calcium-transporting ATPase, putative (PBANKA_0207000), Plasmodium berghei

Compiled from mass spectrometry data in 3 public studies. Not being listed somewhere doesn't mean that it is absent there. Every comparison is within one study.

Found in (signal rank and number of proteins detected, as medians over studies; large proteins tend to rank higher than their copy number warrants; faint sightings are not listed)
  schizonts; rank 32 of 1800 (1 study)
  zygotes; rank 240 of 1200 (1 study)

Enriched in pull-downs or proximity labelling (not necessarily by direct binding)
  mCherry-PP1c pull-down vs wild-type control pull-down, in anti-RFP pull-downs from Plasmodium berghei ANKA gametocytes: 2.2x (n=5)
  mCherry-PP1c pull-down vs wild-type control pull-down, in anti-RFP pull-downs from Plasmodium berghei ANKA schizonts: 2x (n=5)